== Cytochrome b5 heme-binding domain-containing protein (NENF) in Gallus gallus [F1P524] ==

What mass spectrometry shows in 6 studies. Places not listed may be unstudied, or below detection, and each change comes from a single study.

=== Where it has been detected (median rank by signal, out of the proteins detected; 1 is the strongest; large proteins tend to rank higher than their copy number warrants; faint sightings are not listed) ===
- embryonic fibroblasts | rank 1400 of 2300 (1 study)
- DT40 cells | rank 2300 of 6100 (1 study)
- liver | rank 2800 of 5300 (1 study)
- chondrogenic micromass culture | rank 3000 of 5900 (1 study)
- midbrain | rank 3400 of 5800 (1 study)

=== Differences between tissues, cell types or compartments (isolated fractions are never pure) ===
- migrasomes (collagen) vs cell body — Gallus gallus embryo cells — 3.2× higher (n=3)
- migrasomes (trypsin) vs cell body — Gallus gallus embryo cells — 3.4× higher (n=2)